**INPP1, Inositol polyphosphate 1-phosphatase isoform X1, Sus scrofa [F1SN51]**

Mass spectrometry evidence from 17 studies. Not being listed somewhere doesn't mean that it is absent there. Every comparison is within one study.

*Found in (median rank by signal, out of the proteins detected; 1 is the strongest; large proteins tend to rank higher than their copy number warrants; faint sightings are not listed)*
oocytes [rank 53 of 1700 (1 study)]
pancreatic ductal organoids [rank 1400 of 8300 (1 study)]
sperm [rank 690 of 1500 (2 studies, 550 to 820)]
sperm [rank 770 of 1700 (1 study)]
heart left ventricle [rank 1400 of 3500 (1 study)]
peripheral blood mononuclear cells [rank 1300 of 2800 (1 study)]
pituitary gland [rank 2100 of 6400 (1 study)]
left atrium [rank 2000 of 5200 (1 study)]
right atrium [rank 2000 of 5200 (1 study)]
duodenum [rank 1900 of 3500 (1 study)]
lung [rank 2500 of 6100 (1 study)]
caudate nucleus [rank 2400 of 5100 (1 study)]
left ventricle [rank 2400 of 5000 (1 study)]
cerebral cortex [rank 2400 of 4600 (1 study)]
right ventricle [rank 2700 of 5000 (1 study)]
distal colon [rank 2200 of 3200 (1 study)]
lung [rank 3000 of 4600 (1 study)]
anterior pituitary cells [rank 3700 of 6400 (1 study)]
longissimus dorsi muscle [rank 3400 of 5100 (1 study)]
pancreas [rank 4500 of 6900 (1 study)]

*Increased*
Duchenne muscular dystrophy model (DMD exon 52 deletion) vs wild type, in skeletal muscle (tibialis cranialis) of 3.5-month-old pigs: 1.8x (n=3)

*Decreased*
6 months vs 0 months old, small-body Lijiang pigs, in longissimus dorsi muscle of small-body Lijiang pigs: 2x (n=3)